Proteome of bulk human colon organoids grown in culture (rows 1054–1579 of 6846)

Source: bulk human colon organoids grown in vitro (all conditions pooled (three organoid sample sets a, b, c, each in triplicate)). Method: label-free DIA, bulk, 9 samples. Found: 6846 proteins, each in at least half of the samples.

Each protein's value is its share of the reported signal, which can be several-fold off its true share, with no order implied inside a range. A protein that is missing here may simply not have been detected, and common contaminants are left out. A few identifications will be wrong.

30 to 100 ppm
- AARS1
- ABCG2
- ABI1
- ABLIM1
- ACADM
- ACADVL
- ACO1
- ACSS2
- ACTR1A
- ADD1
- ADD3
- ADGRE5
- ADSS2
- AFDN
- AFTPH
- AGA
- AGFG1
- AHSA1
- AKAP7
- AKAP8
- AKR7A2
- AKT1S1
- ALDH7A1
- ANXA10
- AP1M2
- AP2B1
- AP2M1
- APEX1
- API5
- AQP5
- ARCN1
- ARF6
- ARFIP1
- ARHGAP1
- ARPC1A
- ARPC1B
- ARPC5L
- ATG3
- ATP1B3
- ATP5MG
- ATP5PO
- ATP6V1A
- ATP6V1B2
- ATXN2L
- BACC1
- BAG2
- BAG3
- BAG6
- BAIAP2L1
- BAIAP2L2
- BCAS2
- BCLAF1
- BICDL2
- BID
- BLTP2
- BOLA3
- BPNT1
- BROX
- C11orf98
- CA4
- CA9
- CAB39
- CALB2
- CAMK2D
- CASP3
- CBX1
- CBX5
- CCDC12
- CCDC43
- CCDC9
- CCT6B
- CD109
- CD46
- CD47
- CD55
- CD58
- CD99
- CDC26
- CDC42
- CDC42BPA
- CDC42EP4
- CDC42EP5
- CDKN1A
- CEP350
- CEP44
- CETN2
- CFDP1
- CHCHD2P9/CHCHD2
- CHMP1A
- CHMP2A
- CHMP4C
- CHPF
- CIAO1
- CISD1
- CLU
- CNN3
- CNPY3
- COA4
- COA7
- COBLL1
- COL18A1
- COL1A1
- COL4A1
- COL4A2
- COPB1
- COPE
- COPZ1
- CORO1C
- COX19
- CRACD
- CRB3
- CRK
- CRYBG1
- CRYL1
- CRYZ
- CS
- CSNK2B
- CTSA
- CTSH
- CZIB
- DAG1
- DARS1
- DCDC2
- DCPS
- DDOST
- DDX1
- DDX3X
- DDX5
- DECR1
- DEK
- DES
- DFFA
- DHX9
- DLD
- DLG1
- DNAJA1
- DNAJB6
- DNAJC9
- DNPEP
- DPP3
- DTYMK
- DYNC1H1
- DYNC1LI2
- ECHDC1
- EFNA1
- EHD1
- EIF2S1
- EIF2S3
- EIF3A
- EIF3B
- EIF3F
- EIF3L
- EIF4G1
- EIF5B
- EIPR1
- ELAVL1
- ENO2
- EPCAM
- EPRS1
- EPS15
- EPS15L1
- EPS8L1
- ESPN
- FIP1L1
- FKBP4
- FMOD
- FN1
- FNBP1L
- FSCN1
- FTL
- FUCA1
- G6PD
- GAA
- GALE
- GALM
- GCA
- GCC2
- GDA
- GET3
- GFUS
- GGCT
- GGH
- GGT1
- GIPC1
- GLUD1
- GM2A
- GMFG
- GMPPB
- GNAI2
- GOLGA3
- GOLGA4
- GOT2
- GPD1L
- GPRC5C
- GPT
- GPX1
- GRN
- GYG1
- H2AC21
- HAGH
- HARS1
- HDLBP
- HEPH
- HEXIM1
- HLA-B
- HLA-G
- HMG20A
- HNRNPA0
- HNRNPH2
- HNRNPUL2
- HPCAL1
- HSPB8
- HSPH1
- HYPK
- IDH2
- IDH3A
- IK
- IL16
- IL1RN
- ILF2
- IMMT
- IMPA1
- IMPDH2
- IMUP
- IRF2BP2
- ISCU
- IST1
- ITGA9
- ITGAV
- ITPA
- KARS1
- KLF3
- KLF5
- KPNA4
- KRAS
- LAMB2
- LAMTOR4
- LCN2
- LDHAL6B
- LGALS2
- LGMN
- LRP1
- LSM2
- LSM5
- LSS
- LTA4H
- LUC7L3
- LYPLA2
- M6PR
- MACROH2A1
- MAPK3
- MAPRE2
- MAT2A
- MBP
- MCFD2
- MED13L
- MGAM2
- MIA2
- MIA3
- MISP3
- MLPH
- MPZL1
- MRPL42
- MRPS31
- MSN
- MT-CO2
- MTHFD1
- MUC12
- MVD
- MYH10
- MYO18A
- MYO1D
- NAA10
- NAA15
- NAPRT
- NAXE
- NDUFA5
- NDUFA7
- NDUFB1
- NDUFB11
- NDUFB3
- NDUFS8
- NEBL
- NELFE
- NHP2
- NIBAN2
- NIPSNAP1
- NOL3
- NOL4L
- NOL7
- NOP16
- NPLOC4
- NPM3
- NQO2
- NUDCD2
- NUFIP2
- NUMA1
- NUMB
- OLA1
- OPTN
- OS9
- P4HA2
- PADI2
- PAPSS2
- PCBP2
- PCDH1
- PCK2
- PCNX4
- PCYOX1
- PCYT1A
- PDCD6
- PDHA1
- PDIA5
- PDLIM2
- PDXK
- PDZK1
- PEA15
- PEPD
- PFDN4
- PGLS
- PGM2
- PGRMC2
- PKP2
- PLCB3
- PLEKHA6
- PLOD2
- PNPO
- POLR2C
- POLR2J
- POR
- PPA2
- PPCS
- PPIE
- PPM1A
- PPP1CA
- PPP1R11
- PPP2R2A
- PQBP1
- PREP
- PRIM1
- PRPF19
- PRPF40A
- PRRC2C
- PSAT1
- PSIP1
- PSMB2
- PSMB4
- PSMB5
- PSMC5
- PSMD1
- PSMD11
- PSMD13
- PSMD14
- PSMD5
- PSMD7
- PSME3
- PTGFRN
- PTPRJ
- PUDP
- PYCARD
- PYGL
- RAB10
- RAB15
- RAB5C
- RAB7A
- RABEP2
- RALA
- RALY
- RBM10
- RBM17
- REEP5
- REV3L
- RNF126
- RNF181
- RNH1
- RPL11
- RPL13A
- RPL14
- RPL18A
- RPL21
- RPL28
- RPL3
- RPL30
- RPL36A
- RPN1
- RPS17
- RPS23
- RPS24
- RPS29
- RPS5
- RPS6KA1
- RTCB
- RUVBL1
- RUVBL2
- SAFB2
- SAP18
- SAP30BP
- SAR1A
- SCO1
- SDHA
- SDHB
- SEC16A
- SEC23A
- SEC24C
- SEC31A
- SELENOH
- SELENOP
- SEPTIN11
- SEPTIN7
- SEPTIN9
- SERPINE2
- SF3A1
- SF3A3
- SF3B1
- SF3B3
- SF3B4
- SF3B5
- SFXN1
- SFXN3
- SGTA
- SH3BGRL
- SH3GLB2
- SHMT2
- SHROOM3
- SKIC8
- SLC15A1
- SLC44A4
- SLC51B
- SMAP
- SMIM22
- SMPDL3B
- SMS
- SND1
- SNRPA1
- SNRPB
- SNRPC
- SNRPD1
- SNRPE
- SNRPF
- SNX12
- SNX15
- SON
- SORD
- SP100
- SPATA13
- SQOR
- SQSTM1
- SRRM2
- SRRT
- SRSF4
- ST6GALNAC1
- STAM
- STARD10
- STAU1
- STUB1
- STX7
- SULT2B1
- SUMF2
- SUPT4H1
- SUPT5H
- SURF6
- SYNPO
- SYPL1
- TAF7
- TANK
- TCEA1
- TCERG1
- TCN1
- TFAM
- TFRC
- TGFBI
- TIAL1
- TLN1
- TMED10
- TMEM30B
- TMPRSS2
- TMX1
- TOLLIP
- TOMM5
- TOP1
- TPMT
- TRIR
- TSPAN3
- TST
- TUFM
- TWF1
- TXLNA
- U2AF2
- U2SURP
- UBE2I
- UBE2K
- UBE2M
- UBE2O
- UBE2V1
- UBL4A
- UBXN1
- UCHL5
- UFC1
- UGGT1
- UGT1A6
- UQCC2
- UQCRQ
- URM1
- UROD
- USP14
- USP5
- UVRAG
- VAMP5
- VAMP8
- VAPB
- VASP
- VILL
- VIM
- VPS29
- VSNL1
- WARS1
- WASH3P/WASH2P
- WIPF2
- YAP1
- YARS1
- ZCCHC8
- ZFYVE19
- ZMAT2
- ZNF148
- ZNF185
- ZNRD2